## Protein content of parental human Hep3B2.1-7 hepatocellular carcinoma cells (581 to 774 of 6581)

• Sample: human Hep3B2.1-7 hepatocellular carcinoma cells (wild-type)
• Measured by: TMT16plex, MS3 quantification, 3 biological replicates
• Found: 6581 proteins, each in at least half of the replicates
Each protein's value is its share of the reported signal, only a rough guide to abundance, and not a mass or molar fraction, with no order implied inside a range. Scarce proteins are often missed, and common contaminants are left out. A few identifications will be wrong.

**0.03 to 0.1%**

| gene | accession |
| --- | --- |
| ABAT | P80404 |
| ABCD3 | P28288 |
| ACAA2 | P42765 |
| ACAD9 | Q9H845 |
| ACTR2 | P61160 |
| AFG3L2 | Q9Y4W6 |
| AGPS | O00116 |
| AHCTF1 | Q8WYP5 |
| AIP | O00170 |
| ALDH6A1 | Q02252 |
| ALDH7A1 | P49419 |
| ALDH9A1 | P49189 |
| ANXA11 | P50995 |
| ANXA3 | P12429 |
| AP2A1 | O95782 |
| AP2A2 | O94973 |
| AP3B1 | O00203 |
| APEX1 | P27695 |
| APP | P05067 |
| ATP5PD | O75947 |
| ATRX | P46100 |
| ATXN2L | Q8WWM7 |
| BAG6 | P46379 |
| BAZ1B | Q9UIG0 |
| BOD1L1 | Q8NFC6 |
| BPNT1 | O95861 |
| CCAR1 | Q8IX12 |
| CD2AP | Q9Y5K6 |
| CDC42EP1 | Q00587 |
| CEP170 | Q5SW79 |
| CFL1 | P23528 |
| CGN | Q9P2M7 |
| CHAMP1 | Q96JM3 |
| CLIP1 | P30622 |
| CPSF6 | Q16630 |
| CRKL | P46109 |
| CSDE1 | O75534 |
| CTPS1 | P17812 |
| CTSC | P53634 |
| CYCS | P99999 |
| DDOST | P39656 |
| DDX18 | Q9NVP1 |
| DDX42 | Q86XP3 |
| DHCR24 | Q15392 |
| DHX30 | Q7L2E3 |
| DNAJC8 | O75937 |
| DNM1L | O00429 |
| DNMT1 | P26358 |
| DSTN | P60981 |
| ECH1 | Q13011 |
| ECI1 | P42126 |
| EIF2A | Q9BY44 |
| EIF2S1 | P05198 |
| EIF2S2 | P20042 |
| EIF3D | O15371 |
| EIF4A1 | P60842 |
| EPS8L2 | Q9H6S3 |
| ERLIN2 | O94905 |
| ERP44 | Q9BS26 |
| EXOSC10 | Q01780 |
| FKBP10 | Q96AY3 |
| FLII | Q13045 |
| FUBP3 | Q96I24 |
| GLOD4 | Q9HC38 |
| GLRX3 | O76003 |
| GLUD1 | P00367 |
| GRSF1 | Q12849 |
| GSPT1 | P15170 |
| GSR | P00390 |
| GTPBP4 | Q9BZE4 |
| HEATR1 | Q9H583 |
| HINT1 | P49773 |
| HMGB1 | P09429 |
| HSPG2 | P98160 |
| IGF2BP2 | Q9Y6M1 |
| IPO9 | Q96P70 |
| ITGAV | P06756 |
| ITPR3 | Q14573 |
| JUP | P14923 |
| KIF13B | Q9NQT8 |
| KIF21A | Q7Z4S6 |
| KIF5B | P33176 |
| LAMB1 | P07942 |
| LAMC1 | P11047 |
| LASP1 | Q14847 |
| LBR | Q14739 |
| LGALS1 | P09382 |
| LRBA | P50851 |
| LRRC47 | Q8N1G4 |
| LRRC59 | Q96AG4 |
| LTA4H | P09960 |
| MACROH2A1 | O75367 |
| MACROH2A2 | Q9P0M6 |
| MAD1L1 | Q9Y6D9 |
| MAT2A | P31153 |
| MIA3 | Q5JRA6 |
| MPHOSPH10 | O00566 |
| MTA2 | O94776 |
| MTHFD1L | Q6UB35 |
| MTREX | P42285 |
| MVP | Q14764 |
| NADK2 | Q4G0N4 |
| NARS1 | O43776 |
| NCAPD2 | Q15021 |
| NHERF1 | O14745 |
| NME1 | P15531 |
| NOP58 | Q9Y2X3 |
| NUP107 | P57740 |
| OGT | O15294 |
| PCK2 | Q16822 |
| PDHB | P11177 |
| PDZK1 | Q5T2W1 |
| PEBP1 | P30086 |
| PITRM1 | Q5JRX3 |
| PLD3 | Q8IV08 |
| PLOD3 | O60568 |
| PLRG1 | O43660 |
| PMPCA | Q10713 |
| PMPCB | O75439 |
| POLR2B | P30876 |
| POLRMT | O00411 |
| PPP1R12A | O14974 |
| PRMT5 | O14744 |
| PRP4K | Q13523 |
| PRPF19 | Q9UMS4 |
| PRPF31 | Q8WWY3 |
| PSAP | P07602 |
| PSMB6 | P28072 |
| PSMD12 | O00232 |
| PSMD14 | O00487 |
| PSMD4 | P55036 |
| PUF60 | Q9UHX1 |
| PYGB | P11216 |
| RAB1A | P62820 |
| RAB3GAP2 | Q9H2M9 |
| RAB7A | P51149 |
| RAD23B | P54727 |
| RAD50 | Q92878 |
| RALY | Q9UKM9 |
| RBBP4 | Q09028 |
| RBBP7 | Q16576 |
| RDX | P35241 |
| RFC1 | P35251 |
| RNPEP | Q9H4A4 |
| RPL18 | Q07020 |
| RPL27A | P46776 |
| RPL30 | P62888 |
| RPN2 | P04844 |
| RPS6 | P62753 |
| RPS9 | P46781 |
| RRP12 | Q5JTH9 |
| RTN4 | Q9NQC3 |
| RTRAF | Q9Y224 |
| SARS1 | P49591 |
| SARS2 | Q9NP81 |
| SDF2L1 | Q9HCN8 |
| SEPTIN7 | Q16181 |
| SERPINB1 | P30740 |
| SF3A3 | Q12874 |
| SLC25A13 | Q9UJS0 |
| SMARCC1 | Q92922 |
| SMCHD1 | A6NHR9 |
| SORD | Q00796 |
| SPATS2L | Q9NUQ6 |
| SPINT1 | O43278 |
| SRP68 | Q9UHB9 |
| SRSF6 | Q13247 |
| STAU1 | O95793 |
| STOML2 | Q9UJZ1 |
| STRAP | Q9Y3F4 |
| STT3A | P46977 |
| TMED10 | P49755 |
| TMOD3 | Q9NYL9 |
| TMPO | P42166 |
| TNS3 | Q68CZ2 |
| TOMM70 | O94826 |
| TOR1AIP1 | Q5JTV8 |
| TPM4 | P67936 |
| TXNRD1 | Q16881 |
| U2SURP | O15042 |
| UBA2 | Q9UBT2 |
| UBAP2L | Q14157 |
| UBE2N | P61088 |
| UQCRC1 | P31930 |
| UQCRC2 | P22695 |
| USP9X | Q93008 |
| UTP14A | Q9BVJ6 |
| UTP20 | O75691 |
| VAT1 | Q99536 |
| VPS35 | Q96QK1 |
| YWHAH | Q04917 |
| ZC3H11A | O75152 |
| ZC3H15 | Q8WU90 |
| ZNF638 | Q14966 |